**Gallus gallus DLG1 Uncharacterized protein [A0A1D5PT29]**

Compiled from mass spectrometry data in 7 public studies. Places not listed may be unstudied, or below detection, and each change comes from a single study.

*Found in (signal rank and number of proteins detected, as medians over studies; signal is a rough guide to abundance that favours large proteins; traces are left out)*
• bursa of Fabricius (Gallus gallus with Reticuloendotheliosis virus) — #1300 of 5600 (1 study)
• chondrogenic micromass culture — #1900 of 5900 (1 study)
• embryonic fibroblasts — #1600 of 2300 (1 study)
• liver — #2400 of 5300 (1 study)
• midbrain — #2600 of 5800 (1 study)
• brain — #3800 of 6300 (1 study)

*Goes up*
• day 6 vs day 1 of chondrogenic culture — chondrogenic micromass cultures from chicken embryonic limb bud chondroprogenitor cells — 1.8-fold (n=3)

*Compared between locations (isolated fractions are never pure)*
• migrasomes (collagen) vs cell body — Gallus gallus embryo cells — 1.6-fold higher (n=3)